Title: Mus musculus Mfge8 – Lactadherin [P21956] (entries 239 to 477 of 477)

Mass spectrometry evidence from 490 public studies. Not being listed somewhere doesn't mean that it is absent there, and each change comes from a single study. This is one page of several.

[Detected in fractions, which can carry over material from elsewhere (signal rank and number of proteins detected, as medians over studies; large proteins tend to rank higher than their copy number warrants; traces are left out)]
  M1 myeloid leukemia cells, cell surface; rank 110 of 800 (1 study)
  cancer-associated fibroblasts, culture medium; rank 230 of 3400 (1 study)
  embryonic stem cells, cell surface; rank 130 of 1000 (1 study)
  9091 pancreatic cancer cells, culture medium; rank 220 of 2700 (1 study)
  bone marrow-derived macrophages, extracellular vesicles; rank 130 of 830 (1 study)
  astrocytes, culture medium; rank 260 of 3400 (1 study)
  3T3-J2 fibroblasts, culture medium; rank 150 of 1100 (1 study)
  RAW264.7 cells, extracellular vesicles; rank 160 of 930 (1 study)
  spleen, integral membranes; rank 250 of 2200 (1 study)
  T-cell blasts, exosomes; rank 320 of 3100 (1 study)
  MH-S cells, extracellular vesicles; rank 420 of 4300 (1 study)
  E0771 LM2 cells, plasma membrane; rank 400 of 3300 (1 study)
  cerebellar neurons, axons; rank 240 of 1100 (1 study)
  MC3T3-E1 cells, matrix vesicles; rank 300 of 1600 (1 study)
  small intestinal epithelial cells, membranes; rank 620 of 6400 (1 study)
  T-cell blasts, T-cell immunological synaptosomes; rank 450 of 3300 (1 study)
  Tm1 cells, culture medium; rank 270 of 940 (1 study)
  Melan-a cells, culture medium; rank 260 of 850 (1 study)
  fibroblasts, culture medium; rank 390 of 1900 (2 studies, 190 to 600)
  embryonic fibroblasts, chromatin gradient fraction 4; rank 400 of 1900 (1 study)
  bone marrow-derived macrophages, phagosomes; rank 430 of 2100 (1 study)
  cortical neurons, membranes; rank 420 of 1900 (1 study)
  GT1-7 cells, mitochondria; rank 560 of 3400 (1 study)
  retina photoreceptor segments, photoreceptor segments; rank 530 of 3000 (1 study)
  pancreatic cancer cells, culture medium; rank 530 of 2800 (1 study)
  placenta, extracellular vesicles; rank 360 of 1200 (1 study)
  heart, membranes; rank 740 of 4900 (1 study)
  retina, membranes; rank 710 of 4200 (1 study)
  brain, extracellular vesicles; rank 680 of 3700 (1 study)
  hepatic stellate cells, membranes; rank 700 of 3900 (1 study)
  adipocytes, extracellular vesicles; rank 520 of 1800 (1 study)
  pancreas, soluble fraction; rank 800 of 4000 (1 study)
  cortical cultures, culture medium; rank 660 of 2500 (1 study)
  lung, integral membranes; rank 620 of 2200 (1 study)
  C2C12 cells, cytoplasm; rank 1100 of 6900 (1 study)
  brain microvessels, microvascular fragments; rank 1300 of 9100 (1 study)
  gonadal white adipocytes, culture medium; rank 1100 of 6900 (1 study)
  bone marrow, membranes; rank 1300 of 8900 (1 study)
  iKras PDAC cells, OOPS organic phase; rank 760 of 2800 (1 study)
  embryonic fibroblasts, membranes; rank 940 of 3700 (1 study)
  primary hepatocytes, culture medium; rank 850 of 2900 (1 study)
  brown adipocytes, mitochondria; rank 920 of 3200 (1 study)
  mesothelial cells, membranes; rank 1700 of 6000 (1 study)
  kidney, nuclear extract; rank 2000 of 7200 (1 study)

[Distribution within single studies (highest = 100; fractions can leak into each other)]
  mesangial cells 100, podocytes 45, glomerular endothelial cells 31
  lung 100, spleen 4, kidney 3
  BV-2 cells 100, cultured microglia 39, microglia 34
  kidney 100, brain 53, liver 29
  paw skin 100, sciatic nerve 28, dorsal spinal cord 15, dorsal root ganglion 14
  fractions of 4T1 cells: small extracellular vesicles 100, large extracellular vesicles 56, motile vesicles 56, 2800 g pellet 33, down to blebbisomes 12

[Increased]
  low-quality vs standard-quality feeder layer, medium at 16 h, in conditioned medium of lethally irradiated mouse 3T3-J2 fibroblast feeder cells: 2.3x (n=3)
  Lactobacillus reuteri lysate vs untreated, day 8 of differentiation, in 3T3-L1 adipocytes differentiated in culture: 2.7x (n=4)
  obese vs lean mice, ultracentrifugation-isolated AdEVs, in adipocyte-derived extracellular vesicles from epididymal white adipose tissue of male C57BL/6J mice, isolated by ultracentrifugation: 2.1x (n=4)
  obese vs lean mice, SEC-isolated AdEVs, in adipocyte-derived extracellular vesicles from epididymal white adipose tissue of male C57BL/6J mice, isolated by size-exclusion chromatography: 2.2x (n=4)
  MYCi361 vs untreated, both activated, in primary B cells from mouse lymph nodes: 2.8x (n=3)
  TLR9 ligand added vs none, in wild-type B cells stimulated with anti-IgM and anti-CD40, in splenic CD23+ B cells from mice, purified and stimulated in vitro: 1.8x (n=4)
  TLR9 ligand added vs none, in Rock1 knockout B cells stimulated with anti-IgM and anti-CD40, in splenic CD23+ B cells from mice, purified and stimulated in vitro: 1.8x (n=4)
  mTOR inhibitor (5 days) vs normal E4.5, in single pre-implantation mouse embryos: 4.7x (n=4)
  FOXO inhibitor vs none, both under mTOR inhibitor for 2 days, in single pre-implantation mouse embryos: 3.3x (n=5)
  FOXO inhibitor vs none, both with L-carnitine under mTOR inhibitor for 5 days, in single pre-implantation mouse embryos: 1.6x (n=5)
  Compound 27 Elovl1 inhibitor (5 days) vs vehicle, in cytoplasmic fraction of bone marrow cells from INR leukemic mice co-cultured with bone marrow endothelial cells: 2.4x (n=3)
  Compound 27 Elovl1 inhibitor (7 days) vs vehicle, in membrane fraction of bone marrow cells from INR leukemic mice co-cultured with bone marrow endothelial cells: 2.4x (n=3)
  Emc3 knockout vs floxed control, in brown adipose tissue of mice: 2.7x (n=3)
  24 h starvation vs untreated, in cultured Kras-driven mouse cancer cells (PMXS vector control line): 1.4x (n=3)
  miR-199a-3p mimic vs control mimic, in conditioned medium of cultured primary mouse cardiac non-myocytes: 6.5x (n=8)
  CD3/CD28 activation for 48 h vs non-stimulated, empty vector, in primary CD4+ T cells from mice transduced with an empty vector: 1.5x (n=4)
  Foxk1 knockout vs wild type, CD3/CD28 stimulation for 24 h, in CD8+ T cells from wild-type mice: 1.6x (n=4)
  neonatal vs normal-hearing adult, in cochleae of male BALB/c mice vs cochleae of adult male BALB/c mice: quantified only in Neonate (n=3)
  DSS colitis day 38 vs healthy, in decellularized extracellular matrix of colon from mice: 2.9x (n=5)
  DSS colitis day 80 vs healthy, in decellularized extracellular matrix of colon from mice: 2.4x (n=5)
  ZNG1 mutant vs wild type, both with Beng50, in cultured mouse cells with mutant ZNG1 vs cultured mouse cells with wild-type ZNG1: 2.6x (n=4)
  treated vs untreated, in distal colon of mice: 2x (n=8)
  CYLD-deficient vs wild-type, day 3 of reprogramming, in mouse embryonic fibroblasts and early iPSC colonies during reprogramming with Yamanaka factors: 3x (n=3)
  CYLD-deficient vs wild-type, day 4 of reprogramming, in mouse embryonic fibroblasts and early iPSC colonies during reprogramming with Yamanaka factors: 1.5x (n=3)
  cycloheximide (12 h) vs untreated (12 h), in cultured early preimplantation embryos of mice: 1.8x (n=2)
  Yamanaka factor induction (i4F-NES) vs control, in cortex of E15.5 mouse embryos: 1.9x (n=4)
  PD0325901 only (CHIR99021 withdrawn) for 3 days vs 2iL, in mouse E14Tg2a embryonic stem cells: 2.2x (n=3)
  2i + LIF medium vs serum + LIF medium, in 46C mouse embryonic stem cells: 2x (n=2)
  0.3 µM remdesivir plus 6 µM ivermectin vs infected DMSO control, in mouse H2.35 liver epithelial cells: 4.2x (n=3)
  6 µM ivermectin vs infected DMSO control, in mouse H2.35 liver epithelial cells: 3.6x (n=3)
  10 µM remdesivir vs infected DMSO control, in mouse H2.35 liver epithelial cells: 2.3x (n=3)
  remdesivir plus ivermectin vs 0.3 µM remdesivir alone, both infected, in mouse H2.35 liver epithelial cells: 3.2x (n=3)
  heterozygous Chchd10 mutant knock-in vs wild type, in heart tissue of mice: 1.9x (n=4)
  AAV wild-type Rbm20 vs PBS, in wild-type mice, in hearts of mice: 1.8x (n=4)
  Rbm20-R636Q homozygous (DCM) vs wild type, both given PBS, in hearts of mice: 1.7x (n=4)
  Rbm20 R636Q knock-in vs wild type, in NP-40 soluble fraction of left ventricles of 14-17 week old mice: 1.3x (n=6)
  Lrrc58 siRNA B vs scramble siRNA, in primary hepatocytes isolated from mouse liver, cultured: 1.3x (n=5)
  hypoxia (10% O2) 24 h vs normoxia, in mouse HL-1 cardiomyocyte cells: 1.6x (n=3)
  Borcs7 knockout vs vector control, in Hoxb8-derived mouse macrophages: 1.7x (n=8)
  Foxn1 overexpression vs GFP control, both in normoxia, in cultured mouse keratinocytes co-cultured with dermal fibroblasts: 1.6x
  unilateral ureteral obstruction vs sham operation, in kidney of adult mice: quantified only in UUO (n=5)
  30% caloric restriction vs ad libitum feeding, both with vehicle, in kidney of adult male C57Bl6 mice: quantified only in restriction + vehicle (n=5)
  ischemia-reperfusion injury vs sham, both on control diet, in kidney of male mice: 1.6x (n=3)
  liver-specific Uox knockout vs control, in kidney of mice with hepatocyte-specific Uox deletion and control mice: 2.6x (n=6)
  old (20 months) vs young (3 months), in left ventricle of male C57BL/6J mice: 1.9x (n=5)
  K6W-Ub transgenic vs wild type, at postnatal day 1, in whole lenses of postnatal day 1 C57BL/6J mice: 1.5x (n=3)
  CCl4 vs olive oil control, in liver of male C57BL/6 mice: 3.5x (n=3)
  4 weeks vs 1 week of age, in liver of C57BL/6J mice: 3.4x (n=10)
  hepatocyte Tsc1 knockout with RagA GTP vs wild type, in livers of adult female mice after 24 h fasting: 1.6x (n=4)
  advanced NASH (fibrotic) vs normal, in liver of mice: 1.9x (n=8)
  hepatocyte-specific Atg7 knockout vs control, in cytoplasmic fraction of livers from 3-month-old C57BL/6 mice: 7.8x
  bleomycin-induced fibrosis at day 28 vs healthy day 0, in lung tissue of mice: 2x (n=4)
  lorlatinib vs DMSO, in mouse lung tumor-derived cells expressing Eml4-Alk variant 1: 2.5x (n=4)
  p38a deletion (4-hydroxytamoxifen) vs ethanol vehicle, in mouse mammary tumour cells with a conditional p38a (Mapk14) allele, SILAC-labelled cultures: 1.5x (n=7)
  day 21 vs day 7 of osteogenic differentiation, in matrix vesicles isolated from extracellular matrix of MC3T3-E1 mouse osteoblast cultures: 2x (n=3)
  osmotic stress (sucrose 450 mosm/L, 24 h) vs control medium, both mock transfected, in mouse embryonic fibroblast (MEF) cells: 3.2x (n=5)
  osmotic stress (sucrose 450 mosm/L, 24 h) vs control medium, both Bpgm knockdown, in mouse embryonic fibroblast (MEF) cells: 3.1x (n=5)
  Cln3Δex7/8 homozygous vs control, at 3 months of age, in acutely isolated (CD11b MACS) microglia from mice: 2.4x (n=5)
  bafilomycin A1 vs mock, in MutuDC dendritic cell line from mouse: 4.3x (n=3)
  postnatal day 5 vs day 2, in oocytes isolated from mouse ovaries: 5.4x (n=6)
  postnatal day 10 vs day 5, in oocytes isolated from mouse ovaries: 4.2x (n=6)
  postnatal day 15 vs day 10, in oocytes isolated from mouse ovaries: 3.2x (n=6)
  cerulein-induced acute pancreatitis vs sham, in pancreas of mice: 3.2x (n=6)
  beta-cell Vps41 knockout vs floxed control, in pancreatic islets of female mice: 2.8x (n=3)
  iRhom1 knockout vs wild type, in secretome of primary mouse neurons in culture: 2x (n=6)
  hormone pellet (8 weeks) vs untreated, in prostate tissue of mice: 9.7x (n=7)
  rod-specific Vhl knockout vs control, in photoreceptor segments of retinas from 2.5-month-old mice: 2x (n=6)
  old (20 months) vs young (3 months), in right ventricle of male C57BL/6J mice: 2.7x (n=5)
  high-fat diet, L-NAME and chronic hypoxia vs standard chow diet, in right ventricle of adult mice: 1.7x (n=4)
  chronic hypoxia vs standard chow diet (normoxia), in right ventricle of adult mice: 1.5x (n=4)
  old vs young, in back skin of mice: 1.5x (n=4)
  Tmem232 knockout vs wild type, in sperm from the cauda epididymis of 8-week-old male mice: 2.3x (n=3)
  4 weeks vs 1 week of age, in spleen of C57BL/6J mice: 2.8x (n=10)
  female vs male, in aged mice, in tear fluid of C57BL/6 mice: 1.9x (n=9)
  human aromatase overexpression (AROM+) vs wild type, in testis of 11-month-old male mice: 2.3x (n=3)
  Mov10l1 conditional knockout vs littermate control, in testes of adult mice: 2.4x (n=5)
  old (20 months) vs young (3 months), in ventricular septum of male C57BL/6J mice: 2.7x (n=5)
  high-fat diet vs control diet, in visceral white adipose tissue of adult male C57BL/6 mice: 2.3x (n=6)

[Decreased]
  trametinib plus nintedanib (3 days) vs untreated, in secreted proteins in concentrated culture supernatant of mouse 9091 pancreatic cancer cells: 1.7x (n=3)
  trametinib plus nintedanib (7 days) vs untreated, in secreted proteins in concentrated culture supernatant of mouse 9091 pancreatic cancer cells: 1.5x (n=3)
  activated vs naive, in primary B cells from mouse lymph nodes: 5.3x (n=3)
  anti-CD40 (40 h) vs naive, in B cells purified from lymph nodes of adult C57BL/6 mice: 10x (n=3)
  anti-CD40 + IL-4 (40 h) vs naive, in B cells purified from lymph nodes of adult C57BL/6 mice: 5.9x (n=3)
  anti-IgM (40 h) vs naive, in B cells purified from lymph nodes of adult C57BL/6 mice: 41x (n=3)
  anti-IgM + anti-CD40 (40 h) vs naive, in B cells purified from lymph nodes of adult C57BL/6 mice: 22x (n=3); this study has 2 more such comparisons
  blastocyst vs full-grown oocyte, in blastocysts from C57BL/6J female x PWK/PhJ male mice, cultured in vitro from 8-cell embryos vs full-grown oocytes of C57BL/6J female mice: 2.5x (n=2)
  CPT1 inhibitor vs none, both under mTOR inhibitor for 5 days, in single pre-implantation mouse embryos: 2.7x (n=4)
  LPS (24 h) vs untreated, wild type, in bone marrow-derived macrophages from mice: 7.9x (n=3)
  LPS (10 ng/ml, 24 h) vs untreated, in bone marrow-derived macrophages differentiated in vitro with M-CSF from C57BL/6J mice: 3.1x (n=4)
  Igf2 GGCT motif deletion vs wild type, in C2C12 mouse myoblast cell lysates: 1.8x
  interferon gamma vs untreated, in cultured Kras-driven mouse cancer cells (PMXS vector control line): 1.6x (n=3)
  FOXK1 overexpression vs empty vector, non-stimulated, in primary CD4+ T cells from mice transduced with a Foxk1 vector vs primary CD4+ T cells from mice transduced with an empty vector: 1.7x (n=4)
  FOXK1 overexpression vs empty vector, both activated with CD3/CD28 for 24 h, in primary CD4+ T cells from mice transduced with a Foxk1 vector vs primary CD4+ T cells from mice transduced with an empty vector: 1.6x (n=4)
  FOXK1 overexpression vs empty vector, both activated with CD3/CD28 for 48 h, in primary CD4+ T cells from mice transduced with a Foxk1 vector vs primary CD4+ T cells from mice transduced with an empty vector: 1.8x (n=4)
  DSS colitis day 10 vs healthy, in decellularized extracellular matrix of colon from mice: 3.6x (n=5)
  wild-type C. rodentium-attached cells (6 dpi) vs uninfected, in EpCAM+ colonic epithelial cells sorted from distal colon of C57BL/6 mice: 1.6x (n=3)
  CRM12 C. rodentium-attached cells (6 dpi) vs uninfected, in EpCAM+ colonic epithelial cells sorted from distal colon of C57BL/6 mice: 1.5x (n=3)
  lysolecithin lesion at 14 dpi vs no injection, in corpus callosum of mice: quantified only in 0 dpi control (n=5)
  Usp30 knockout vs wild type, IL-2 maintained, in in vitro activated cytotoxic T lymphocytes from mouse, maintained in IL-2: 3x (n=4)
  cycloheximide vs none, during 4.5 h anti-CD3 restimulation, wild type, in in vitro activated cytotoxic T lymphocytes from mouse, maintained in IL-2: 3.1x (n=4)
  day 3 vs day 0 of reprogramming, wild-type, in mouse embryonic fibroblasts and early iPSC colonies during reprogramming with Yamanaka factors: 4.1x (n=3)
  day 3 vs day 0 of reprogramming, CYLD-deficient, in mouse embryonic fibroblasts and early iPSC colonies during reprogramming with Yamanaka factors: 2.3x (n=3)
  200 nM halofuginone (5 h) vs untreated, in eIF2α A/A cells, in mouse embryonic fibroblasts with non-phosphorylatable eIF2α (S51A, A/A): 1.4x (n=2)
  Lonp1 siRNA knockdown (48 h) vs non-targeting siRNA, in immortalized mouse embryonic fibroblasts: 1.7x (n=3)
  Clpp knockout plus Lonp1 knockdown vs control, in immortalized mouse embryonic fibroblasts: 2.4x (n=3)
  Lonp1 siRNA knockdown vs non-targeting siRNA, both in Clpp knockout cells, in immortalized mouse embryonic fibroblasts: 2.2x (n=3)
  CLPP siRNA vs non-targeting control siRNA, in mouse embryonic fibroblasts: 1.6x (n=4)
  1.5 mM IMT (48 h) vs untreated control, in mouse embryonic fibroblasts: 2.6x (n=4)
  48 h of epiblast-like cell induction vs untreated, in mouse embryonic stem cells (E14TG2a) differentiated towards epiblast-like cells: 7.5x (n=4)
  72 h of epiblast-like cell induction vs untreated, in mouse embryonic stem cells (E14TG2a) differentiated towards epiblast-like cells: 12x (n=4)
  CHIR99021 only (PD0325901 withdrawn) for 1 day vs 2iL, in mouse E14Tg2a embryonic stem cells: 2.3x (n=3)
  XO vs XX wild type, in female 1.8 XX mouse embryonic stem cells: 2.4x (n=6)
  Klhl13 and Dusp9 heterozygous deletion vs XX wild type, in female 1.8 XX mouse embryonic stem cells: 1.8x (n=6)
  48 h vs 0 h, in mouse embryonic stem cell-derived gastruloids: 1.7x (n=3)
  72 h vs 0 h, in mouse embryonic stem cell-derived gastruloids: 2.8x (n=3)
  96 h vs 0 h, in mouse embryonic stem cell-derived gastruloids: 2.1x (n=3)
  120 h vs 0 h, in mouse embryonic stem cell-derived gastruloids: 1.6x (n=3)
  Nrf2 knockout vs wild type, in hippocampus of mice: 1.6x (n=6)
  CCDC134 knockout vs control sgRen, in Hoxb8-immortalized myeloid progenitors from C57BL/6 mice differentiated into macrophages in culture: 1.6x (n=4)
  Kras G12D induction (doxycycline 24 h) vs uninduced, in RNA-crosslinked protein interface fraction (OOPS) of mouse iKras pancreatic ductal adenocarcinoma cells: 1.6x (n=6)
  Kras G12D induction (doxycycline 24 h) vs uninduced, in organic phase (non-RNA-bound) protein fraction (OOPS) of mouse iKras pancreatic ductal adenocarcinoma cells: 1.7x (n=8)
  Kras G12D induction (doxycycline 24 h) vs uninduced, in mouse iKras pancreatic ductal adenocarcinoma cells: 2.5x (n=2)
  Kdm5b knockout pool vs wild type, in immortalized adult-derived mouse microglial (IMG) cells: 1.6x (n=3)
  LPS (24 h) vs untreated, in wild type cells, in immortalized adult-derived mouse microglial (IMG) cells: 1.5x (n=3)
  Kdm5b knockout pool vs wild type, both untreated, in immortalized adult-derived mouse microglial (IMG) cells: 2.2x (n=3)
  Kdm5b knockout pool vs wild type, both with 50 mM ethanol for 24 h, in immortalized adult-derived mouse microglial (IMG) cells: 2.4x (n=3); this study has 2 more such comparisons
  Mycobacterium tuberculosis infection (MOI 5, 24 h) vs uninfected, in J774.2 mouse macrophage cells: 1.6x (n=3)
  Coxiella burnetii infection vs uninfected, in extracellular vesicles from J774 mouse macrophage cultures: 1.6x
  ethanol vs untreated, in wild-type cells, in mouse kidney medullary (KM) cells: 2.1x (n=3)
  ethanol vs untreated, in Bbs4 knockout cells, in mouse kidney medullary (KM) cells: 2.6x (n=3)
  NPLC0393 vs no NPLC0393, both with CCl4, in liver of male C57BL/6 mice: 2.6x (n=3)
  lanifibranor (30 mg/kg, 21 days) vs vehicle, in liver of female Lal-/- (lysosomal acid lipase-deficient) mice: 2.6x (n=4)
  p62 T352A knock-in vs p62 wild type, both with hepatocyte Atg7 knockout, in cytoplasmic fraction of livers from 3-month-old C57BL/6 mice: 9.4x
  32 °C vs 37 °C, both in 350 mOsm/l medium, in quiescent primary lung fibroblasts from mice, grown to confluence in culture: 1.7x (n=2)
  MARCH1 overexpression vs control vector, in cell-surface proteins captured from mouse M1 myeloid leukemia cells: 1.9x (n=5)
  Neisseria OMVs (50 µg/mL, 24 h) vs PBS, in mouse macrophages in culture: 2.4x (n=3)
  Ba-EVs (periodontitis model) vs control EVs, in extracellular vesicles from mouse macrophage cultures: 3.2x (n=3)
  IgE and IL-33 vs untreated, in cultured primary mouse mast cells: 2x (n=4)
  Ndufs4 knockout vs non-targeting control, in allograft tumors of mouse melanoma cells grown in C57BL/6 mice: 1.3x (n=4)
  APP NL-G-F knock-in vs wild type, 6 months old, in CD11b-positive microglia isolated from cerebrum of mice: 1.9x (n=3)
  APP NL-G-F knock-in vs wild type, 12 months old, in CD11b-positive microglia isolated from cerebrum of mice: 2.2x (n=3)
  zona pellucida removed vs with zona pellucida, in metaphase II oocytes of mice: 8.9x (n=3)
  Tmed6 knockdown vs control, in mouse MIN6 pancreatic beta-cells: 1.8x (n=4)
  4F mini-oocytes (day 21) vs in vivo fully grown oocytes, in oocyte-like cells (mini-oocytes) induced in culture from mouse embryonic stem cells vs fully grown oocytes collected from ovaries of mice: 38x (n=3)
  8F mini-oocytes (day 21) vs in vivo fully grown oocytes, in oocyte-like cells (mini-oocytes) induced in culture from mouse embryonic stem cells vs fully grown oocytes collected from ovaries of mice: 5.2x (n=3)
  CpG vs mock, in MutuDC dendritic cell line from mouse: 2.5x (n=3)
  BB94 vs DMSO, in conditioned medium of cultured pancreatic cancer cells derived from KPCP mouse tumors: 1.7x (n=3)
  siRNA knockdown vs negative control siRNA, in cultured NG2-positive pericytes from mouse skin: 1.8x (n=3)
  IL-4 (48 h) vs untreated, in mouse RAW264.7 macrophage cell line: 2.9x (n=3, technical repeats)
  repeated LPS stimulation (LPS-tolerant) vs untreated, in serum-free culture medium (secretome) of mouse RAW264.7 macrophages: 3.2x (n=4)
  repeated LPS stimulation (LPS-tolerant) vs single LPS stimulation, in serum-free culture medium (secretome) of mouse RAW264.7 macrophages: 2.8x (n=4)
  IFN-γ activation vs resting, in phagosomes isolated from RAW264.7 mouse macrophages: 2.4x (n=3)
  Rho P23H/WT retinitis pigmentosa model vs wild type, in retinas of adult C57BL/6J mice: 1.6x (n=8)
  cold (5 °C) vs thermoneutral (30 °C), 3 weeks, in subcutaneous white adipose tissue of male C57BL/6J mice: 1.7x (n=5)
  smooth muscle-specific LRP1 knockout vs wild type, in superior mesenteric artery of 14-week-old mice: 4.4x (n=4)
  proximal tubule megalin deletion vs Cre-negative control, before cardiac arrest and CPR, in 24 h urine collections from adult LRP2(fl/fl);apoE-Cre mice: 3.3x (n=2)

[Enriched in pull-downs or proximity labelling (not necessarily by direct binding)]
  LysoTag lysosome IP vs mock IP, wild-type VPS35, in anti-HA pull-downs from immortalized mouse embryonic fibroblasts: 23x (n=6)
  LysoTag lysosome IP vs mock IP, VPS35 D620N, in anti-HA pull-downs from immortalized mouse embryonic fibroblasts: 26x (n=6)
  LysoTag lysosome IP vs mock IP, in anti-HA pull-downs from homozygous VPS35 D620N knock-in mouse embryonic fibroblasts: 17x (n=6)
  TMEM192-3xHA Lyso-IP vs TMEM192-2xFlag control IP, in lysosomal immunoprecipitates from doxycycline-inducible Cas9 mouse embryonic fibroblasts expressing TMEM192 tags: 2.7x (n=4)
  HDAC6 pull-down in wild-type vs HDAC6 knockout cells, both treated with cytochalasin D, in anti-HDAC6 pull-downs from mouse fibroblast cells: 2x (n=3)
  HDAC6 pull-down in wild-type vs HDAC6 knockout cells, both infected with influenza A virus, in anti-HDAC6 pull-downs from mouse fibroblast cells: 14x (n=3)
  EGFP-Fis1 pull-down vs EGFP-OMP25 pull-down, in anti-GFP pull-downs from mouse fibroblasts expressing EGFP-tagged bait: 2.1x (n=3)
  anti-IgLON5 antibody-induced IgLON5 cluster proximity labeling vs control IgG labeling, in primary hippocampal neurons from wild-type neonatal mice cultured to DIV12, biotinylated by antibody-guided proximity labeling: 6.8x (n=4)
  HRP-coated E. coli phagosome labeling vs unlabeled E. coli control, in phagosome lumen proximity-labeling pull-downs from immortalized mouse bone marrow-derived macrophages: quantified only in HRP E. coli (n=3)

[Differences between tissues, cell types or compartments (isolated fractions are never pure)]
  big EVs vs small EVs, in Mus musculus 4T1 cells: 2.1x higher (n=3)
  MoVes vs small EVs, in extracellular vesicles from mouse 4T1 breast cancer cells: 1.6x lower (n=3)
  brain capillary fraction vs whole brain lysate, in Mus musculus: 2.6x higher (n=4)
  isolated brain endothelial cells vs full brain tissue, in Mus musculus: 5.8x higher (n=4)
  RFP-positive vs reporter-negative cells, in FACS-sorted cells from mouse embryonic stem cell-derived gastruloids: 3.4x higher (n=3)
  kidney vs brain, in Mus musculus: 1.9x higher (n=2)
  kidney vs liver, ZT4, in Mus musculus nuclear extract: quantified only in Kidney ZT4 (n=3)
  kidney vs liver, ZT7, in Mus musculus nuclear extract: quantified only in Kidney ZT7 (n=3)
  lung vs kidney, in Mus musculus: 32x higher (n=3)
  lung vs liver, ZT7, in Mus musculus nuclear extract: quantified only in Lung ZT7 (n=3)
  mesangial cells vs endothelial cells, in Mus musculus: 3.1x higher (n=5)
  sorted mast cells vs total peritoneal exudate cells, in Mus musculus: 8.5x higher (n=6)
  outer nuclear layer vs photoreceptor segments, in control mice, in Mus musculus: 3.9x lower (n=6)
  right atrium vs right ventricle, in heart tissue of mice: 1.6x lower (n=3)
  TIS vs parental cell lysate, in Mus musculus T-cell blasts: 12x higher (n=3)
  exosomes vs parental cell lysate, in Mus musculus T-cell blasts: 29x higher (n=3)
  TIS vs parental cell lysate, in Mus musculus T-cell blasts: 15x higher (n=3)
  exosomes vs parental cell lysate, in Mus musculus T-cell blasts: 32x higher (n=3)
  tendon vs central muscle, in soleus muscle of mice, dissected into parts: 59x higher (n=4)
  tendon vs muscle-tendon junction, in soleus muscle of mice, dissected into parts: 30x higher (n=4)
  thymus vs spleen, in Mus musculus: quantified only in spleen (n=3)

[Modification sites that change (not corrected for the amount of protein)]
  T129 O-GalNAc glycosylation (P21956): Galnt3 knockout vs wild type, in submandibular gland of six-month-old female mice: 2.3x higher (n=2)
  T129 O-GalNAc glycosylation (P21956): Galnt3 knockout vs wild type, in submandibular gland of six-month-old male mice: 1.5x lower (n=2)
  T137 O-GalNAc glycosylation (P21956): Galnt3 knockout vs wild type, in submandibular gland of six-month-old female mice: 1.8x lower (n=2)